Protein RCC2 (RCC2) in Homo sapiens (entries 1 to 296 of 1184)

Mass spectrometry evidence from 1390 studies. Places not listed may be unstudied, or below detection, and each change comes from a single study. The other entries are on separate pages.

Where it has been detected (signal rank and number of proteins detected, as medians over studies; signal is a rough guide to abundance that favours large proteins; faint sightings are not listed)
Merkel cell carcinoma xenograft tumor (Homo sapiens with Mus musculus) — rank 81 of 11000 (1 study)
pluripotent stem cells — rank 66 of 5600 (1 study)
LP-1 cells — rank 120 of 8100 (1 study)
P12-ICHIKAWA cells — rank 79 of 3300 (1 study)
induced pluripotent stem cells — rank 130 of 7000 (20 studies, middle half 99 to 180)
2102Ep cells — rank 93 of 3200 (1 study)
U1 cells (Homo sapiens with Human immunodeficiency virus 1) — rank 130 of 6400 (1 study)
SCC-25 cells — rank 98 of 3300 (1 study)
KARPAS-45 cells — rank 100 of 3400 (1 study)
LOUCY cells — rank 110 of 3600 (1 study)
MKL-1 cells (Homo sapiens with Merkel cell polyomavirus) — rank 110 of 3900 (1 study)
H9 embryonic stem cells — rank 120 of 4600 (1 study)
HPB-ALL cells — rank 110 of 3200 (1 study)
PEER cells — rank 110 of 3400 (1 study)
NT2-D1 cells — rank 130 of 4800 (1 study)
peripheral blood leukocytes — rank 120 of 4100 (1 study)
trophectoderm-like cells — rank 180 of 8600 (1 study)
B-ALL cells — rank 85 of 1800 (1 study)
WaGa cells (Homo sapiens with Merkel cell polyomavirus) — rank 130 of 4200 (1 study)
CD34+ hematopoietic stem/progenitor cells — rank 180 of 7000 (1 study)
embryoid bodies — rank 180 of 7200 (1 study)
embryonic stem cells — rank 180 of 7100 (6 studies, 100 to 250)
medulloblastoma — rank 190 of 7700 (2 studies, 160 to 220)
PeTa cells — rank 140 of 3700 (1 study)
ALL-SIL cells — rank 130 of 3300 (1 study)
JeKo-1 cells — rank 170 of 5500 (1 study)
iPSC-derived cardiomyocyte differentiation culture — rank 160 of 4400 (1 study)
cervical squamous cell carcinoma cells — rank 190 of 6300 (1 study)
MOLT-16 cells — rank 140 of 3400 (1 study)
thymus — rank 130 of 3100 (1 study)
SEM cells — rank 220 of 8100 (1 study)
stem cell-derived cerebral organoids — rank 180 of 5600 (1 study)
mammary xenograft tumor (Homo sapiens with Mus musculus) — rank 220 of 8100 (1 study)
OPM-2 cells — rank 220 of 8100 (1 study)
KM12L4a cells — rank 180 of 5600 (1 study)
SET-2 cells — rank 190 of 5900 (1 study)
Flp-In T-REx 293 cells — rank 230 of 8300 (1 study)
HEK293T cells (Homo sapiens with Severe acute respiratory syndrome coronavirus 2) — rank 190 of 5200 (1 study)
medulloblastoma tumor — rank 240 of 8300 (1 study)
D283 Med cells — rank 260 of 9600 (1 study)
U937 cells — rank 190 of 5400 (6 studies, 93 to 280)
IGROV1 cells — rank 200 of 5200 (1 study)
CCRF-CEM cells — rank 170 of 3600 (1 study)
KM12 cells — rank 210 of 5500 (2 studies, 200 to 210)
HSB-2 cells — rank 160 of 3300 (1 study)
Mono-Mac-6 cells — rank 220 of 6000 (1 study)
OECM-1 cells — rank 240 of 6700 (1 study)
naive pluripotent stem cells — rank 190 of 4300 (1 study)
HEK293A cells — rank 200 of 4400 (1 study)
293T cells (Homo sapiens with Severe acute respiratory syndrome coronavirus 2) — rank 260 of 7600 (1 study)
OCI-AML5 cells — rank 230 of 5900 (1 study)
T-ALL cells — rank 210 of 4800 (2 studies, 180 to 240)
HAP1 cells — rank 270 of 7000 (12 studies, middle half 230 to 530)
SCaBER cells — rank 230 of 5400 (1 study)
SK-N-BE(2) cells — rank 260 of 6600 (2 studies, 220 to 300)
hESC-derived organoids — rank 270 of 7200 (1 study)
acute myeloid leukemia cells — rank 210 of 4300 (1 study)
SW1463 cells — rank 300 of 8600 (1 study)
SW480 and SW620 cells — rank 200 of 3700 (1 study)
MD55A3 cells — rank 290 of 7700 (1 study)
OCI-AML2 cells — rank 240 of 5200 (2 studies, 200 to 280)
MM6 cells — rank 260 of 5900 (1 study)
KBM-7 cells — rank 290 of 7500 (1 study)
NALM-6 cells — rank 300 of 8100 (1 study)
diffuse intrinsic pontine glioma cells — rank 170 of 2600 (1 study)
T2 cells — rank 230 of 4700 (1 study)
UT-7 cells — rank 260 of 5900 (1 study)
HSC-6 cells — rank 190 of 3200 (1 study)
RS4;11 cells — rank 260 of 5800 (1 study)
SKM-1 cells — rank 270 of 6000 (1 study)
MOLT-4 cells — rank 260 of 5600 (2 studies, 160 to 360)
SK-N-BE(2) cells (Homo sapiens with Human alphaherpesvirus 3) — rank 260 of 5600 (1 study)
iPS cells — rank 200 of 3400 (5 studies, 170 to 460)
1321N1 cells — rank 360 of 11000 (1 study)
Jurkat cells — rank 250 of 5000 (20 studies, middle half 170 to 280)
neural stem cell spheroids — rank 180 of 2600 (1 study)
lymphoma cell lines — rank 340 of 9100 (1 study)
HEL92.1.7 cells — rank 270 of 5800 (1 study)
peripheral blood leukemia cells — rank 270 of 5600 (3 studies, 250 to 280)
A2780 cells — rank 280 of 6100 (4 studies, 170 to 370)
GSC456 glioblastoma stem cells — rank 300 of 7000 (1 study)
WM239A cells — rank 310 of 7200 (1 study)
OCI cells — rank 200 of 2900 (1 study)
B cells — rank 240 of 4400 (2 studies, 220 to 270)
neural stem cells — rank 330 of 8400 (2 studies, 170 to 500)
SW48 cells — rank 210 of 3400 (1 study)
PL-21 cells — rank 280 of 5700 (1 study)
NLF cells — rank 220 of 3600 (1 study)
BxPC-3 cells — rank 220 of 3300 (3 studies, 220 to 480)
HK-2 cells (Homo sapiens with Severe acute respiratory syndrome coronavirus 2) — rank 250 of 4300 (1 study)
SW620 cells — rank 270 of 5000 (6 studies, 170 to 450)
umbilical cord blood — rank 180 of 2200 (1 study)
NCI-H660 cells — rank 370 of 9500 (1 study)
Ewing sarcoma cells — rank 330 of 7300 (1 study)
AML blasts — rank 290 of 5800 (2 studies, 270 to 310)
PSN1 cells — rank 360 of 8900 (1 study)
KG-1 cells — rank 300 of 6000 (1 study)
LPS141 cells — rank 320 of 6600 (1 study)
T-REx-293 cells — rank 330 of 7100 (2 studies, 260 to 400)
LUHMES cells — rank 270 of 4700 (2 studies, 240 to 300)
CD34+ bone marrow cells — rank 250 of 4100 (1 study)
SIG-M5 cells — rank 300 of 5800 (1 study)
92-1 cells — rank 220 of 2900 (1 study)
DAOY cells — rank 310 of 5900 (2 studies, 270 to 340)
SH-SY5Y cells — rank 340 of 7100 (16 studies, middle half 260 to 590)
SNU-C5 cells (Homo sapiens with Escherichia coli) — rank 390 of 9100 (1 study)
NIH:OVCAR-3 cells — rank 290 of 4900 (1 study)
LNCaP-abl cells — rank 180 of 1900 (1 study)
KG-1a cells — rank 320 of 6000 (1 study)
GP2d cells — rank 330 of 6200 (1 study)
EOL-1 cells — rank 330 of 5900 (1 study)
JHOC-5 cells — rank 350 of 6900 (2 studies, 330 to 380)
SNU-C5 cells — rank 380 of 8000 (1 study)
PLB-985 cells — rank 330 of 5900 (1 study)
peripheral blood AML blasts — rank 320 of 5500 (1 study)
HT-29 cells — rank 370 of 7100 (6 studies, 260 to 590)
K562 cells — rank 340 of 5900 (24 studies, middle half 270 to 450)
Ramos cells — rank 300 of 4500 (5 studies, 230 to 350)
Kasumi-1 cells — rank 300 of 4500 (3 studies, 200 to 360)
HUVEC-CS cells — rank 340 of 5900 (1 study)
MV4-11 cells — rank 360 of 6300 (6 studies, 210 to 560)
brainstem organoids — rank 240 of 3000 (1 study)
HL-60 cells — rank 310 of 4600 (6 studies, 46 to 450)
Flp-In 293 cells — rank 400 of 7700 (1 study)
mobilized peripheral blood CD34+ cells — rank 420 of 8300 (1 study)
lentoid bodies — rank 430 of 8700 (1 study)
cancer cell lines — rank 390 of 6900 (2 studies, 180 to 600)
ovarian clear cell carcinoma cells — rank 360 of 6100 (1 study)
KM12C cells — rank 380 of 6800 (1 study)
bone marrow leukemic blasts — rank 220 of 2200 (1 study)
HEK293 cells — rank 350 of 5400 (53 studies, middle half 260 to 470)
RPMI-8226 cells — rank 330 of 4900 (3 studies, 160 to 840)
THP-1 cells (Homo sapiens with Semliki Forest virus) — rank 330 of 4900 (1 study)
BLM cells — rank 420 of 7700 (1 study)
HEK293 Flp-In cells — rank 440 of 8400 (1 study)
SCC13 cells — rank 320 of 4400 (1 study)
SaOS-2 cells — rank 350 of 5400 (2 studies, 290 to 410)
KURAMOCHI cells — rank 340 of 5100 (1 study)
skin tumor — rank 390 of 6500 (1 study)
KYSE-270 cells — rank 450 of 8300 (1 study)
KCNR cells — rank 460 of 8700 (1 study)
MEL202 R625G-DEG cells — rank 440 of 7900 (1 study)
NBL-S cells — rank 320 of 3900 (1 study)
iPSC-derived neuronal cells — rank 450 of 7600 (1 study)
1BR3-hTERT cells — rank 440 of 7400 (1 study)
MAST109 cells — rank 480 of 8700 (1 study)
naive B cells — rank 300 of 3300 (2 studies, 230 to 360)
K029A cells — rank 420 of 6600 (1 study)
ventricular zone — rank 260 of 2600 (1 study)
Burkitt lymphoma tumor — rank 360 of 4900 (1 study)
choroid plexus organoids — rank 410 of 6300 (1 study)
low-density neutrophils — rank 300 of 3200 (1 study)
293T cells — rank 380 of 5400 (2 studies, 290 to 480)
HD-MB03 cells — rank 350 of 4300 (2 studies, 340 to 360)
leukemic stem/progenitor cells — rank 470 of 7800 (1 study)
H441 cells — rank 460 of 7600 (3 studies, 420 to 1600)
TEX cells — rank 440 of 6800 (1 study)
C1R cells — rank 260 of 2200 (1 study)
HLE-B3 cells — rank 370 of 4600 (1 study)
TIG-3 cells — rank 440 of 6700 (1 study)
A375 cells — rank 410 of 5600 (16 studies, middle half 320 to 480)
AC16 cells (Homo sapiens with Severe acute respiratory syndrome coronavirus 2) — rank 360 of 4400 (1 study)
LM3 cells — rank 400 of 5300 (1 study)
THP-1 cells — rank 360 of 4400 (20 studies, middle half 270 to 450)
SK-MEL-147 cells — rank 490 of 8000 (1 study)
iPSC-derived endothelial cells — rank 450 of 6700 (1 study)
Mast97 cells — rank 520 of 8700 (1 study)
iPSC-derived podocytes — rank 330 of 3400 (1 study)
prostate tumor orthograft (Homo sapiens with Mus musculus) — rank 300 of 3000 (1 study)
naive T cells — rank 410 of 5400 (1 study)
OCI-Ly1 cells — rank 500 of 7900 (1 study)
HBEC3-KT cells — rank 380 of 4600 (1 study)
SK-N-SH cells (Homo sapiens with Severe acute respiratory syndrome coronavirus 2) — rank 380 of 4600 (1 study)
lung adenocarcinoma cells — rank 420 of 5600 (3 studies, 100 to 1400)
ME-1 cells — rank 430 of 5800 (1 study)
SW1990 cells — rank 480 of 7000 (1 study)
HEL cells — rank 420 of 5500 (1 study)
NCI-H1650 cells — rank 330 of 3300 (1 study)
Hep3B2.1-7 cells — rank 460 of 6600 (1 study)
SU.86.86 cells — rank 510 of 7900 (1 study)
differentiated SH-SY5Y cells — rank 210 of 1300 (1 study)
ChiPS4 cells — rank 360 of 3900 (1 study)
SUP-T1 cells — rank 310 of 2700 (2 studies, 210 to 400)
HEK293T cells — rank 410 of 4900 (49 studies, middle half 290 to 540)
NT2 cells — rank 470 of 6100 (2 studies, 430 to 500)
QBI-293 cells — rank 500 of 7000 (1 study)
A673 cells — rank 460 of 5900 (2 studies, 420 to 510)
CaOV3 cells — rank 430 of 5000 (1 study)
KM12SM cells — rank 500 of 6700 (1 study)
blastocyst — rank 460 of 5800 (1 study)
A375R cells — rank 460 of 5600 (1 study)
LN-229 cells — rank 330 of 2900 (1 study)
SK-MEL-28 cells — rank 520 of 7000 (2 studies, 490 to 550)
MCF7 and T47D cells — rank 540 of 7400 (1 study)
CHLA-266 cells — rank 330 of 2700 (1 study)
iPSC-derived cardiac cells — rank 520 of 6800 (1 study)
BE(2)-C cells — rank 460 of 5400 (2 studies, 400 to 520)
pancreatic cancer cells — rank 500 of 6300 (3 studies, 480 to 1000)
RC-K8 cells — rank 560 of 7800 (1 study)
telencephalic organoids — rank 480 of 5900 (1 study)
VCaP cells — rank 500 of 6300 (2 studies, 440 to 560)
AGS cells — rank 460 of 5300 (3 studies, 260 to 530)
tumor — rank 500 of 6200 (1 study)
MOLM-13 cells — rank 440 of 4800 (4 studies, 220 to 500)
HMy2.C1R cells — rank 560 of 7700 (1 study)
MDA-MB-468 cells — rank 480 of 5600 (5 studies, 260 to 900)
patient-derived glioblastoma cells — rank 410 of 4100 (1 study)
luminal progenitor cells — rank 490 of 5800 (1 study)
MM.1S cells — rank 480 of 5600 (8 studies, middle half 390 to 600)
Ewing sarcoma xenograft tumors (Homo sapiens with Mus musculus) — rank 480 of 5600 (1 study)
glioblastoma cells — rank 520 of 6400 (5 studies, 350 to 1500)
NCI-H23 cells — rank 480 of 5400 (2 studies, 400 to 550)
CHP-212 cells — rank 280 of 1900 (1 study)
SW480 cells — rank 520 of 6500 (9 studies, middle half 390 to 570)
SK-MEL-239 cells — rank 440 of 4700 (1 study)
fibroblasts (Homo sapiens with Human betaherpesvirus 5) — rank 540 of 6900 (1 study)
MKN cells — rank 310 of 2200 (1 study)
OCI-AML3 cells — rank 430 of 4300 (3 studies, 300 to 690)
COR-L24 cells — rank 610 of 8500 (1 study)
gastric cancer cell lines — rank 570 of 7500 (1 study)
cultured cancer cells — rank 610 of 8300 (1 study)
EGI-1 cells — rank 510 of 5800 (1 study)
neuroblastoma cells — rank 260 of 1600 (3 studies, 250 to 530)
OVSAHO cells — rank 470 of 5000 (1 study)
NB4 cells — rank 470 of 4900 (2 studies, 360 to 580)
LS1034 cells — rank 600 of 7900 (1 study)
SD-1 cells — rank 510 of 5700 (1 study)
RD cells — rank 590 of 7700 (2 studies, 590 to 600)
Huh7 cells (Homo sapiens with Severe acute respiratory syndrome coronavirus 2) — rank 520 of 5900 (2 studies, 290 to 740)
LS180 cells — rank 710 of 11000 (1 study)
monocytes (Homo sapiens with Zika virus) — rank 360 of 2800 (1 study)
placenta barrier model — rank 570 of 7000 (1 study)
AML cells — rank 530 of 5800 (4 studies, 220 to 740)
Ishikawa cells — rank 510 of 5400 (2 studies, 270 to 740)
RD cells (Homo sapiens with Enterovirus A71) — rank 350 of 2600 (1 study)
SK-N-BE(2)-C cells — rank 480 of 4700 (1 study)
neural progenitor cells — rank 440 of 4000 (6 studies, 160 to 830)
intermediate monocytes — rank 450 of 4100 (1 study)
22Rv1 cells — rank 500 of 5100 (9 studies, middle half 410 to 660)
SK-N-SH cells (Homo sapiens with Japanese encephalitis virus) — rank 400 of 3200 (1 study)
HCT116 cells — rank 510 of 5100 (34 studies, middle half 350 to 590)
ML-2 cells — rank 540 of 5800 (1 study)
ACH-3P cells — rank 370 of 2600 (1 study)
bone marrow — rank 450 of 3800 (2 studies, 390 to 510)
colon cancer cells — rank 560 of 6100 (1 study)
BT-474 cells — rank 550 of 5800 (4 studies, 280 to 770)
SK-N-SH cells (Homo sapiens with West Nile virus) — rank 410 of 3200 (1 study)
OKF6/TERT1 cells — rank 470 of 4100 (1 study)
LNCaP AI cells — rank 600 of 6700 (1 study)
CHME3 cells — rank 450 of 3800 (1 study)
NCM460 cells — rank 270 of 1300 (1 study)
UM-UC-3 cells — rank 480 of 4100 (2 studies, 420 to 530)
MIA PaCa-2 cells — rank 530 of 5100 (13 studies, middle half 450 to 670)
melanoma — rank 640 of 7300 (3 studies, 200 to 1100)
A549-hACE2 cells (Homo sapiens with Severe acute respiratory syndrome coronavirus 2) — rank 620 of 6700 (1 study)
CD4+CCR6+ T cells — rank 530 of 5000 (1 study)
osteosarcoma cells — rank 630 of 7100 (1 study)
MCF7 cells — rank 480 of 4100 (38 studies, middle half 380 to 650)
iPSC-derived neural cells — rank 690 of 8300 (1 study)
UPMD2 cells — rank 430 of 3200 (1 study)
ECRF24 cells — rank 440 of 3300 (1 study)
SK-N-SH cells — rank 440 of 3300 (1 study)
MKN45 cells — rank 380 of 2400 (1 study)
SU-DIPGXIII cells — rank 390 of 2600 (1 study)
differentiated neural progenitor cells — rank 600 of 5900 (1 study)
MelJuSo cells — rank 550 of 5000 (2 studies, 420 to 680)
SNU-423 cells — rank 630 of 6600 (1 study)
iPSC-derived neurons — rank 640 of 6800 (6 studies, 340 to 1800)
chronic lymphocytic leukemia cells — rank 480 of 3800 (3 studies, 320 to 510)
pelvis — rank 580 of 5400 (1 study)
peripheral blood mononuclear cells — rank 610 of 5900 (5 studies, 330 to 1300)
A549-ACE2 cells (Homo sapiens with Severe acute respiratory syndrome coronavirus 2) — rank 600 of 5700 (3 studies, 460 to 1700)
OV81.2 cells — rank 680 of 7200 (1 study)
SKOV3-IP1 cells — rank 640 of 6300 (1 study)
Caco-2 cells — rank 540 of 4500 (7 studies, 240 to 1400)
C-28/I2 cells — rank 500 of 3800 (1 study)
glioma stem cells — rank 680 of 7000 (3 studies, 640 to 860)
MEG-01 cells — rank 690 of 7300 (2 studies, 320 to 1100)
HPDE cells — rank 410 of 2500 (1 study)
THP-1 macrophages (Homo sapiens with Vaccinia virus) — rank 690 of 7200 (1 study)
AMO-1 cells — rank 510 of 3900 (2 studies, 370 to 650)
A549-hACE2 cells — rank 670 of 6700 (1 study)
786-O cells — rank 380 of 2200 (1 study)
ovarian tumor — rank 700 of 7300 (3 studies, 510 to 1300)
KMS-34 cells — rank 560 of 4700 (1 study)
AC16 cells — rank 660 of 6500 (2 studies, 510 to 810)
U251 cells — rank 610 of 5400 (3 studies, 520 to 650)
HaCaT cells (Homo sapiens with Human alphaherpesvirus 1) — rank 630 of 5800 (1 study)
H4 neuroglioma cells — rank 490 of 3500 (1 study)
H460 cells — rank 570 of 4800 (2 studies, 460 to 680)
iPSC-derived midbrain progenitor cells — rank 680 of 6700 (1 study)
memory T cells — rank 620 of 5500 (1 study)
A549-ACE2 cells — rank 630 of 5700 (3 studies, 440 to 1800)
A431 cells — rank 660 of 6200 (4 studies, 400 to 1000)
PC-3 and PC-3M cells — rank 430 of 2600 (1 study)
NUGC cells — rank 400 of 2200 (1 study)